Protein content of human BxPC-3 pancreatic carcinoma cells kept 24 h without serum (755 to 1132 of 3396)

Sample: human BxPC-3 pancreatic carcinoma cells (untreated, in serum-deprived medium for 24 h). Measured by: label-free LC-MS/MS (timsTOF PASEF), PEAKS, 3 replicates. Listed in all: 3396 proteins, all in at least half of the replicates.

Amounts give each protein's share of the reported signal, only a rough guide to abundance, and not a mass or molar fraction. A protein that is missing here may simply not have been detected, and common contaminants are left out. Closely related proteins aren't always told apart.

Myb-binding protein 1A (MYBBP1A): 250 ppm; Flap endonuclease 1 (FEN1): 250 ppm; Prostaglandin E synthase 2 (PTGES2): 250 ppm; 2-oxoglutarate dehydrogenase complex component E1 (OGDH): 250 ppm; Aspartate aminotransferase, cytoplasmic (GOT1): 250 ppm; Treacle protein (TCOF1): 250 ppm; Complex I assembly factor ACAD9, mitochondrial (ACAD9): 250 ppm; SUMO-activating enzyme subunit 2 (UBA2): 250 ppm.
ATP synthase F(0) complex subunit g, mitochondrial (ATP5MG): 250 ppm; Endoplasmic reticulum metallopeptidase 1 (ERMP1): 250 ppm; DNA-directed RNA polymerase II subunit RPB2 (POLR2B): 250 ppm; ATP-binding cassette sub-family E member 1 (ABCE1): 250 ppm; eIF5-mimic protein 2 (BZW1): 250 ppm; Transforming protein RhoA (RHOA): 250 ppm; Drebrin-like protein (DBNL): 240 ppm; Multifunctional protein CAD (CAD): 240 ppm.
La-related protein 1 (LARP1): 240 ppm; BOS complex subunit NCLN (NCLN): 240 ppm; Fructose-bisphosphate aldolase C (ALDOC): 240 ppm; Dynactin subunit 1 (DCTN1): 240 ppm; DnaJ homolog subfamily A member 2 (DNAJA2): 240 ppm; Clathrin interactor 1 (CLINT1): 240 ppm; Alpha-taxilin (TXLNA): 240 ppm; C-Jun-amino-terminal kinase-interacting protein 4 (SPAG9): 240 ppm.
Replication protein A 70 kDa DNA-binding subunit (RPA1): 240 ppm; Mannosyl-oligosaccharide glucosidase (MOGS): 240 ppm; Phospholipase A-2-activating protein (PLAA): 240 ppm; Microtubule-associated protein 4 (MAP4): 240 ppm; Leucine zipper protein 1 (LUZP1): 240 ppm; Regulation of nuclear pre-mRNA domain-containing protein 1B (RPRD1B): 240 ppm; Mitochondrial carrier homolog 2 (MTCH2): 240 ppm; E3 SUMO-protein ligase RanBP2 (RANBP2): 240 ppm.
Alpha-soluble NSF attachment protein (NAPA): 240 ppm; Transmembrane protein 43 (TMEM43): 240 ppm; Eukaryotic translation initiation factor 3 subunit K (EIF3K): 240 ppm; Nucleolar protein 56 (NOP56): 240 ppm; Oxysterol-binding protein-related protein 3 (OSBPL3): 240 ppm; 5'-3' exoribonuclease 2 (XRN2): 230 ppm; Rab3 GTPase-activating protein non-catalytic subunit (RAB3GAP2): 230 ppm; RNA-binding protein 25 (RBM25): 230 ppm.
Microtubule-actin cross-linking factor 1, isoforms 1/2/3/4/5 (MACF1): 230 ppm; Cathepsin B (CTSB): 230 ppm; GTP-binding protein 4 (GTPBP4): 230 ppm; Protein arginine N-methyltransferase 5 (PRMT5): 230 ppm; Ras-related protein Rab-21 (RAB21): 230 ppm; WW domain-binding protein 11 (WBP11): 230 ppm; Glutamate--cysteine ligase regulatory subunit (GCLM): 230 ppm; SWI/SNF-related matrix-associated actin-dependent regulator of chromatin subfamily A member 5 (SMARCA5): 230 ppm.
Inverted formin-2 (INF2): 230 ppm; Signal recognition particle 14 kDa protein (SRP14): 230 ppm; Unconventional myosin-Ic (MYO1C): 230 ppm; Guanylate-binding protein 1 (GBP1): 230 ppm; Adenylosuccinate synthetase isozyme 2 (ADSS2): 230 ppm; Casein kinase II subunit beta (CSNK2B): 230 ppm; Protein RRP5 homolog (PDCD11): 230 ppm; ATP synthase F(1) complex subunit gamma, mitochondrial (ATP5F1C): 230 ppm.
Far upstream element-binding protein 3 (FUBP3): 230 ppm; F-actin-capping protein subunit alpha-1 (CAPZA1): 230 ppm; U5 small nuclear ribonucleoprotein 40 kDa protein (SNRNP40): 230 ppm; Condensin complex subunit 1 (NCAPD2): 230 ppm; Protein transport protein Sec23B (SEC23B): 230 ppm; Protein NOXP20 (FAM114A1): 230 ppm; Cation-independent mannose-6-phosphate receptor (IGF2R): 230 ppm; Nuclear pore complex protein Nup205 (NUP205): 230 ppm.
Proteasome subunit alpha type-5 (PSMA5): 230 ppm; Stomatin-like protein 2, mitochondrial (STOML2): 230 ppm; Ras-related protein Rab-1B (RAB1B): 230 ppm; Phosphatidylinositol-binding clathrin assembly protein (PICALM): 220 ppm; Tripeptidyl-peptidase 2 (TPP2): 220 ppm; Histone H2B type 2-E (H2BC21): 220 ppm; D-3-phosphoglycerate dehydrogenase (PHGDH): 220 ppm; Monocarboxylate transporter 1 (SLC16A1): 220 ppm.
5'-AMP-activated protein kinase catalytic subunit alpha-1 (PRKAA1): 220 ppm; UTP--glucose-1-phosphate uridylyltransferase (UGP2): 220 ppm; CAP-Gly domain-containing linker protein 1 (CLIP1): 220 ppm; ATP-dependent RNA helicase DDX18 (DDX18): 220 ppm; Very-long-chain (3R)-3-hydroxyacyl-CoA dehydratase 3 (HACD3): 220 ppm; Serum paraoxonase/arylesterase 2 (PON2): 220 ppm; Density-regulated protein (DENR): 220 ppm; Protein SGT1 homolog (SUGT1): 220 ppm.
Transcription factor BTF3 homolog 4 (BTF3L4): 220 ppm; Creatine kinase U-type, mitochondrial (CKMT1A): 220 ppm; Serpin B13 (SERPINB13): 220 ppm; Far upstream element-binding protein 1 (FUBP1): 220 ppm; DNA fragmentation factor subunit alpha (DFFA): 220 ppm; Replication factor C subunit 5 (RFC5): 220 ppm; ELAV-like protein 1 (ELAVL1): 220 ppm; Probable rRNA-processing protein EBP2 (EBNA1BP2): 220 ppm.
Dolichyl-diphosphooligosaccharide--protein glycosyltransferase 48 kDa subunit (DDOST): 220 ppm; Brain acid soluble protein 1 (BASP1): 210 ppm; CD166 antigen (ALCAM): 210 ppm; Sequestosome-1 (SQSTM1): 210 ppm; Zinc finger CCCH-type antiviral protein 1 (ZC3HAV1): 210 ppm; Integrin alpha-2 (ITGA2): 210 ppm; Charged multivesicular body protein 4b (CHMP4B): 210 ppm; Helicase MOV-10 (MOV10): 210 ppm.
Pyruvate dehydrogenase E1 component subunit beta, mitochondrial (PDHB): 210 ppm; Cytochrome c oxidase subunit 6C (COX6C): 210 ppm; S-phase kinase-associated protein 1 (SKP1): 210 ppm; DNA replication licensing factor MCM2 (MCM2): 210 ppm; Protein DEK (DEK): 210 ppm; V-type proton ATPase catalytic subunit A (ATP6V1A): 210 ppm; Methionine adenosyltransferase 2 subunit beta (MAT2B): 210 ppm; AP-3 complex subunit delta-1 (AP3D1): 210 ppm.
Thioredoxin-related transmembrane protein 1 (TMX1): 210 ppm; Biliverdin reductase A (BLVRA): 210 ppm; Kunitz-type protease inhibitor 2 (SPINT2): 210 ppm; Glycogen [starch] synthase, muscle (GYS1): 210 ppm; S-adenosylmethionine synthase isoform type-2 (MAT2A): 210 ppm; Eukaryotic translation initiation factor 4 gamma 2 (EIF4G2): 210 ppm; Protein FAM83H (FAM83H): 210 ppm; Signal recognition particle subunit SRP54 (SRP54): 210 ppm.
Exocyst complex component 1 (EXOC1): 210 ppm; Hydroxyacyl-coenzyme A dehydrogenase, mitochondrial (HADH): 210 ppm; TBC1 domain family member 2A (TBC1D2): 210 ppm; Histidine--tRNA ligase, cytoplasmic (HARS1): 210 ppm; MICOS complex subunit MIC60 (IMMT): 210 ppm; V-type proton ATPase subunit E 1 (ATP6V1E1): 210 ppm; Serine/arginine repetitive matrix protein 2 (SRRM2): 210 ppm; Hydroxysteroid dehydrogenase-like protein 2 (HSDL2): 210 ppm.
Acyl-coenzyme A thioesterase 9, mitochondrial (ACOT9): 210 ppm; Cytochrome c1, heme protein, mitochondrial (CYC1): 210 ppm; Metastasis-associated protein MTA2 (MTA2): 210 ppm; Serine/arginine repetitive matrix protein 1 (SRRM1): 210 ppm; Ribonucleoside-diphosphate reductase large subunit (RRM1): 210 ppm; U6 snRNA-associated Sm-like protein LSm4 (LSM4): 200 ppm; Glutamate--cysteine ligase catalytic subunit (GCLC): 200 ppm; Spectrin beta chain, non-erythrocytic 2 (SPTBN2): 200 ppm.
Glutaredoxin-3 (GLRX3): 200 ppm; Uridine 5'-monophosphate synthase (UMPS): 200 ppm; Glutaryl-CoA dehydrogenase, mitochondrial (GCDH): 200 ppm; Kynureninase (KYNU): 200 ppm; Programmed cell death protein 5 (PDCD5): 200 ppm; Oxygen-dependent coproporphyrinogen-III oxidase, mitochondrial (CPOX): 200 ppm; ADP-ribose glycohydrolase MACROD1 (MACROD1): 200 ppm; Gamma-tubulin complex component 2 (TUBGCP2): 200 ppm.
Desmoglein-2 (DSG2): 200 ppm; Pre-mRNA-processing factor 40 homolog A (PRPF40A): 200 ppm; Glyoxylate reductase/hydroxypyruvate reductase (GRHPR): 200 ppm; Catalase (CAT): 200 ppm; Dolichyl-diphosphooligosaccharide--protein glycosyltransferase subunit STT3A (STT3A): 200 ppm; ATP-binding cassette sub-family F member 1 (ABCF1): 200 ppm; Nardilysin (NRDC): 200 ppm; Mitochondrial import receptor subunit TOM34 (TOMM34): 200 ppm.
Presequence protease, mitochondrial (PITRM1): 200 ppm; PEST proteolytic signal-containing nuclear protein (PCNP): 190 ppm; Acyl-protein thioesterase 2 (LYPLA2): 190 ppm; Large ribosomal subunit protein eL14 (RPL14): 190 ppm; Glycylpeptide N-tetradecanoyltransferase 1 (NMT1): 190 ppm; Host cell factor 1 (HCFC1): 190 ppm; Dolichyl-diphosphooligosaccharide--protein glycosyltransferase subunit STT3B (STT3B): 190 ppm; Eukaryotic translation initiation factor 3 subunit E (EIF3E): 190 ppm.
Isocitrate dehydrogenase [NAD] subunit beta, mitochondrial (IDH3B): 190 ppm; D-dopachrome decarboxylase-like protein (DDTL): 190 ppm; RNA helicase aquarius (AQR): 190 ppm; Phenylalanine--tRNA ligase beta subunit (FARSB): 190 ppm; Ataxin-2-like protein (ATXN2L): 190 ppm; Thioredoxin domain-containing protein 5 (TXNDC5): 190 ppm; UDP-glucuronosyltransferase 1A10 (UGT1A10): 190 ppm; 5'-nucleotidase (NT5E): 190 ppm.
Cadherin-1 (CDH1): 190 ppm; Microsomal glutathione S-transferase 1 (MGST1): 190 ppm; Prenylcysteine oxidase 1 (PCYOX1): 190 ppm; Endoplasmic reticulum aminopeptidase 2 (ERAP2): 190 ppm; ADP-ribosylation factor 6 (ARF6): 190 ppm; OCIA domain-containing protein 1 (OCIAD1): 190 ppm; TATA-binding protein-associated factor 2N (TAF15): 190 ppm; 14-3-3 protein theta (YWHAQ): 190 ppm.
ADP-ribosylation factor 5 (ARF5): 190 ppm; Exportin-5 (XPO5): 190 ppm; Inorganic pyrophosphatase 2, mitochondrial (PPA2): 190 ppm; Cell division cycle 5-like protein (CDC5L): 190 ppm; Elongation factor 1-delta (EEF1D): 190 ppm; Proliferating cell nuclear antigen (PCNA): 190 ppm; 5'-AMP-activated protein kinase subunit gamma-1 (PRKAG1): 190 ppm; Integrin beta-4 (ITGB4): 190 ppm.
CD2-associated protein (CD2AP): 190 ppm; Large proline-rich protein BAG6 (BAG6): 190 ppm; Ceramide synthase 2 (CERS2): 190 ppm; Glutathione S-transferase Mu 3 (GSTM3): 190 ppm; Inositol 1,4,5-trisphosphate-gated calcium channel ITPR3 (ITPR3): 190 ppm; AP-1 complex subunit gamma-1 (AP1G1): 180 ppm; Tyrosine-protein kinase BAZ1B (BAZ1B): 180 ppm; Eukaryotic translation initiation factor 3 subunit J (EIF3J): 180 ppm.
Integrin alpha-3 (ITGA3): 180 ppm; Mitochondrial import receptor subunit TOM40 homolog (TOMM40): 180 ppm; Proteasome assembly chaperone 1 (PSMG1): 180 ppm; Activator of 90 kDa heat shock protein ATPase homolog 1 (AHSA1): 180 ppm; Heterogeneous nuclear ribonucleoprotein H (HNRNPH1): 180 ppm; U2 snRNP-associated SURP motif-containing protein (U2SURP): 180 ppm; Guanine nucleotide-binding protein G(s) subunit alpha isoforms XLas (GNAS): 180 ppm; Nipped-B-like protein (NIPBL): 180 ppm.
Apoptosis-inducing factor 1, mitochondrial (AIFM1): 180 ppm; Lactoylglutathione lyase (GLO1): 180 ppm; Thioredoxin domain-containing protein 12 (TXNDC12): 180 ppm; Cysteine--tRNA ligase, cytoplasmic (CARS1): 180 ppm; Isopentenyl-diphosphate Delta-isomerase 1 (IDI1): 180 ppm; Rho guanine nucleotide exchange factor 7 (ARHGEF7): 180 ppm; Small ribosomal subunit protein mS29 (DAP3): 180 ppm; Cytosolic non-specific dipeptidase (CNDP2): 180 ppm.
Replication factor C subunit 3 (RFC3): 180 ppm; RAC-alpha serine/threonine-protein kinase (AKT1): 180 ppm; Golgi apparatus protein 1 (GLG1): 180 ppm; F-actin-capping protein subunit alpha-2 (CAPZA2): 180 ppm; Protein S100-A14 (S100A14): 180 ppm; Tubulin alpha-1C chain (TUBA1C): 180 ppm; Eukaryotic translation elongation factor 1 epsilon-1 (EEF1E1): 180 ppm; Translin (TSN): 180 ppm.
Dynamin-like GTPase OPA1, mitochondrial (OPA1): 180 ppm; Nuclear factor NF-kappa-B p105 subunit (NFKB1): 180 ppm; Sigma non-opioid intracellular receptor 1 (SIGMAR1): 180 ppm; Ras-related protein Rab-10 (RAB10): 180 ppm; Histone acetyltransferase type B catalytic subunit (HAT1): 180 ppm; Probable E3 ubiquitin-protein ligase HERC4 (HERC4): 180 ppm; Cullin-2 (CUL2): 180 ppm; Phosphatidylethanolamine-binding protein 1 (PEBP1): 180 ppm.
UDP-N-acetylhexosamine pyrophosphorylase (UAP1): 170 ppm; C-terminal-binding protein 2 (CTBP2): 170 ppm; Protein SCO1 homolog, mitochondrial (SCO1): 170 ppm; DnaJ homolog subfamily B member 11 (DNAJB11): 170 ppm; Nuclear protein localization protein 4 homolog (NPLOC4): 170 ppm; Bromodomain-containing protein 4 (BRD4): 170 ppm; Small ribosomal subunit protein uS12 (RPS23): 170 ppm; Tumor-associated calcium signal transducer 2 (TACSTD2): 170 ppm.
Condensin complex subunit 3 (NCAPG): 170 ppm; Isocitrate dehydrogenase [NAD] subunit gamma, mitochondrial (IDH3G): 170 ppm; ER membrane protein complex subunit 1 (EMC1): 170 ppm; Non-histone chromosomal protein HMG-17 (HMGN2): 170 ppm; Coatomer subunit epsilon (COPE): 170 ppm; AP-1 complex subunit mu-1 (AP1M1): 170 ppm; Malectin (MLEC): 170 ppm; Nitric oxide synthase-interacting protein (NOSIP): 170 ppm.
Pyruvate carboxylase, mitochondrial (PC): 170 ppm; ATP synthase F(0) complex subunit f, mitochondrial (ATP5MF): 170 ppm; Dihydrolipoyllysine-residue succinyltransferase component of 2-oxoglutarate dehydrogenase complex, mitochondrial (DLST): 170 ppm; Tyrosine--tRNA ligase, mitochondrial (YARS2): 170 ppm; Guanylate-binding protein 6 (GBP6): 170 ppm; Sodium/potassium-transporting ATPase subunit beta-3 (ATP1B3): 170 ppm; Caspase-1 (CASP1): 170 ppm; Peptidyl-tRNA hydrolase 2, mitochondrial (PTRH2): 170 ppm.
Programmed cell death protein 6 (PDCD6): 170 ppm; Nuclear pore complex protein Nup133 (NUP133): 170 ppm; Carboxymethylenebutenolidase homolog (CMBL): 170 ppm; Ubiquitin carboxyl-terminal hydrolase 14 (USP14): 170 ppm; Tumor protein D54 (TPD52L2): 170 ppm; Calmodulin-2 (CALM2): 170 ppm, seen in 2 of 3; Secernin-1 (SCRN1): 170 ppm; Protein transport protein Sec61 subunit beta (SEC61B): 170 ppm.
Valine--tRNA ligase (VARS1): 170 ppm; Protein enabled homolog (ENAH): 170 ppm; Transcription elongation factor SPT5 (SUPT5H): 170 ppm; eIF5-mimic protein 1 (BZW2): 170 ppm; DNA topoisomerase 2-alpha (TOP2A): 170 ppm; BRO1 domain-containing protein BROX (BROX): 170 ppm; Leukocyte elastase inhibitor (SERPINB1): 160 ppm; Protein S100-A13 (S100A13): 160 ppm.
Cell division cycle and apoptosis regulator protein 1 (CCAR1): 160 ppm; Kelch-like ECH-associated protein 1 (KEAP1): 160 ppm; Translocon-associated protein subunit delta (SSR4): 160 ppm; Exocyst complex component 4 (EXOC4): 160 ppm; Tropomodulin-3 (TMOD3): 160 ppm; Cytochrome c (CYCS): 160 ppm; SWI/SNF-related matrix-associated actin-dependent regulator of chromatin subfamily A member 4 (SMARCA4): 160 ppm; Small nuclear ribonucleoprotein-associated proteins B and B' (SNRPB): 160 ppm.
Proteasome subunit beta type-8 (PSMB8): 160 ppm; Tyrosine-protein kinase SYK (SYK): 160 ppm; Serine/threonine-protein kinase MRCK beta (CDC42BPB): 160 ppm; Prostaglandin F2 receptor negative regulator (PTGFRN): 160 ppm; Very long-chain specific acyl-CoA dehydrogenase, mitochondrial (ACADVL): 160 ppm; Choline transporter-like protein 1 (SLC44A1): 160 ppm; SEC23-interacting protein (SEC23IP): 160 ppm; Rho guanine nucleotide exchange factor 1 (ARHGEF1): 160 ppm.
Exosome complex exonuclease RRP44 (DIS3): 160 ppm; Rap1 GTPase-GDP dissociation stimulator 1 (RAP1GDS1): 160 ppm; Cold shock domain-containing protein E1 (CSDE1): 160 ppm; Calpain small subunit 1 (CAPNS1): 160 ppm; DNA replication licensing factor MCM3 (MCM3): 160 ppm; Flavin reductase (NADPH) (BLVRB): 160 ppm; Casein kinase II subunit alpha' (CSNK2A2): 160 ppm; Diacylglycerol kinase alpha (DGKA): 160 ppm.
Sister chromatid cohesion protein PDS5 homolog B (PDS5B): 160 ppm; Endothelial differentiation-related factor 1 (EDF1): 160 ppm; Fermitin family homolog 1 (FERMT1): 160 ppm; BAR/IMD domain-containing adapter protein 2-like 1 (BAIAP2L1): 160 ppm; 3-ketoacyl-CoA thiolase, peroxisomal (ACAA1): 160 ppm; Pyruvate dehydrogenase E1 component subunit alpha, somatic form, mitochondrial (PDHA1): 160 ppm; Histone deacetylase complex subunit SAP18 (SAP18): 160 ppm; Transmembrane emp24 domain-containing protein 7 (TMED7): 150 ppm.
Vacuolar protein sorting-associated protein 4A (VPS4A): 150 ppm; Large ribosomal subunit protein uL4m (MRPL4): 150 ppm; CD59 glycoprotein (CD59): 150 ppm; Interferon-inducible double-stranded RNA-dependent protein kinase activator A (PRKRA): 150 ppm; Peroxiredoxin-4 (PRDX4): 150 ppm; Early endosome antigen 1 (EEA1): 150 ppm; COP9 signalosome complex subunit 1 (GPS1): 150 ppm; F-box-like/WD repeat-containing protein TBL1XR1 (TBL1XR1): 150 ppm.
Heterogeneous nuclear ribonucleoprotein K (HNRNPK): 150 ppm; Large ribosomal subunit protein mL44 (MRPL44): 150 ppm; Eukaryotic translation initiation factor 2 subunit 2 (EIF2S2): 150 ppm; Quinone oxidoreductase (CRYZ): 150 ppm; Lipoamide acyltransferase component of branched-chain alpha-keto acid dehydrogenase complex, mitochondrial (DBT): 150 ppm; 26S proteasome non-ATPase regulatory subunit 4 (PSMD4): 150 ppm; Isocitrate dehydrogenase [NADP], mitochondrial (IDH2): 150 ppm; Ubiquitin-like protein ISG15 (ISG15): 150 ppm.
Aspartyl/asparaginyl beta-hydroxylase (ASPH): 150 ppm; Carnitine O-palmitoyltransferase 2, mitochondrial (CPT2): 150 ppm; Serine/threonine-protein phosphatase PP1-alpha catalytic subunit (PPP1CA): 150 ppm; Small ribosomal subunit protein eS28 (RPS28): 150 ppm; Eukaryotic translation initiation factor 3 subunit G (EIF3G): 150 ppm; 4-trimethylaminobutyraldehyde dehydrogenase (ALDH9A1): 150 ppm; Nucleolar transcription factor 1 (UBTF): 150 ppm; RNA-binding protein 8A (RBM8A): 150 ppm.
Disintegrin and metalloproteinase domain-containing protein 10 (ADAM10): 150 ppm; PHD finger protein 6 (PHF6): 150 ppm; ADP-dependent glucokinase (ADPGK): 150 ppm; RRP12-like protein (RRP12): 150 ppm; RNA-binding protein 3 (RBM3): 150 ppm; Small ribosomal subunit protein eS24 (RPS24): 150 ppm; Protein CDV3 homolog (CDV3): 150 ppm; Mitochondrial-processing peptidase subunit beta (PMPCB): 150 ppm.
Nestin (NES): 150 ppm; RNA-binding protein Raly (RALY): 150 ppm; Cdc42-interacting protein 4 (TRIP10): 150 ppm; Apoptosis-associated speck-like protein containing a CARD (PYCARD): 150 ppm; Pyridoxal-dependent decarboxylase domain-containing protein 1 (PDXDC1): 150 ppm; Glucosamine-6-phosphate deaminase 1 (GNPDA1): 150 ppm; Protein PBDC1 (PBDC1): 150 ppm; Ras-related protein Rab-11B (RAB11B): 150 ppm.
Insulin-degrading enzyme (IDE): 150 ppm; Echinoderm microtubule-associated protein-like 4 (EML4): 150 ppm; FACT complex subunit SSRP1 (SSRP1): 140 ppm; Rab GDP dissociation inhibitor alpha (GDI1): 140 ppm; Carbonyl reductase [NADPH] 1 (CBR1): 140 ppm; Far upstream element-binding protein 2 (KHSRP): 140 ppm; Electron transfer flavoprotein subunit beta (ETFB): 140 ppm; Signal transducer and activator of transcription 1-alpha/beta (STAT1): 140 ppm.
Polypeptide N-acetylgalactosaminyltransferase 2 (GALNT2): 140 ppm; Anillin (ANLN): 140 ppm; Hepatocyte growth factor receptor (MET): 140 ppm; Small glutamine-rich tetratricopeptide repeat-containing protein alpha (SGTA): 140 ppm; Serine/threonine-protein kinase VRK1 (VRK1): 140 ppm; Transducin beta-like protein 2 (TBL2): 140 ppm; Ras-related C3 botulinum toxin substrate 1 (RAC1): 140 ppm; N-alpha-acetyltransferase 15, NatA auxiliary subunit (NAA15): 140 ppm.
MMS19 nucleotide excision repair protein homolog (MMS19): 140 ppm; ATP-binding cassette sub-family F member 2 (ABCF2): 140 ppm; SUN domain-containing protein 2 (SUN2): 140 ppm; Protein phosphatase 1G (PPM1G): 140 ppm; DBIRD complex subunit ZNF326 (ZNF326): 140 ppm; Amyloid beta precursor like protein 2 (APLP2): 140 ppm; GrpE protein homolog 1, mitochondrial (GRPEL1): 140 ppm; Testis-expressed protein 10 (TEX10): 140 ppm.
Enhancer of mRNA-decapping protein 4 (EDC4): 140 ppm; Mitotic checkpoint protein BUB3 (BUB3): 140 ppm; Costars family protein ABRACL (ABRACL): 140 ppm; Low-density lipoprotein receptor (LDLR): 140 ppm; V-type proton ATPase subunit G 1 (ATP6V1G1): 140 ppm; Anamorsin (CIAPIN1): 140 ppm; DnaJ homolog subfamily C member 3 (DNAJC3): 140 ppm; AP-2 complex subunit alpha-2 (AP2A2): 140 ppm.
CXXC motif containing zinc binding protein (CZIB): 140 ppm; 60S ribosome subunit biogenesis protein NIP7 homolog (NIP7): 140 ppm; Oxysterol-binding protein-related protein 9 (OSBPL9): 140 ppm; Plasma membrane calcium-transporting ATPase 1 (ATP2B1): 140 ppm; Unconventional myosin-XVIIIa (MYO18A): 140 ppm; Bleomycin hydrolase (BLMH): 140 ppm; Nuclear pore complex protein Nup98-Nup96 (NUP98): 140 ppm; YTH domain-containing family protein 2 (YTHDF2): 140 ppm.
Cleavage and polyadenylation specificity factor subunit 6 (CPSF6): 140 ppm; Dual specificity mitogen-activated protein kinase kinase 2 (MAP2K2): 140 ppm; ADP-ribosylation factor-like protein 1 (ARL1): 140 ppm; Switch-associated protein 70 (SWAP70): 130 ppm; Lamina-associated polypeptide 2, isoform alpha (TMPO): 130 ppm; Methylsterol monooxygenase 1 (MSMO1): 130 ppm; Beta/gamma crystallin domain-containing protein 1 (CRYBG1): 130 ppm; Histone deacetylase 1 (HDAC1): 130 ppm.
Ribosomal RNA small subunit methyltransferase NEP1 (EMG1): 130 ppm; Dual specificity mitogen-activated protein kinase kinase 3 (MAP2K3): 130 ppm.